== GCLM – glutamate-cysteine ligase, modifier subunit in Equus caballus ==

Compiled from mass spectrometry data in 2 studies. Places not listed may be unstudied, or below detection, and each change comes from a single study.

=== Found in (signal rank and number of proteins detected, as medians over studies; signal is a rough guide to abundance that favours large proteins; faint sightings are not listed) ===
• superficial digital flexor tendon [#2100 of 4600 (1 study)]
• right ventricle [#2200 of 4600 (1 study)]
• left ventricle [#2200 of 4500 (1 study)]
• deep digital flexor tendon [#2200 of 3900 (1 study)]
• left atrium [#2500 of 4500 (1 study)]
• right atrium [#2700 of 4800 (1 study)]
• common digital extensor tendon [#2600 of 3800 (1 study)]